Title: LOC100281532 – Phenylalanine ammonia-lyase, Zea mays [C0PL14]

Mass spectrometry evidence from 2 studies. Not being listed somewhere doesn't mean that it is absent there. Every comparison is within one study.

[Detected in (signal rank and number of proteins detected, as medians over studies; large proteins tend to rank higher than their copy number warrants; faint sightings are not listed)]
* leaf: #780 of 1500 (1 study)
* root (Zea mays with Herbaspirillum seropedicae): #700 of 1000 (1 study)

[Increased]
* PEG osmotic stress vs control in sensitive line [leaves of popcorn maize seedlings of the osmotic-sensitive inbred line 1877-3]: 8.3-fold (n=3)
* PEG osmotic stress vs control in sensitive line [roots of popcorn maize seedlings of the osmotic-sensitive inbred line 1877-3]: 3.5-fold (n=3)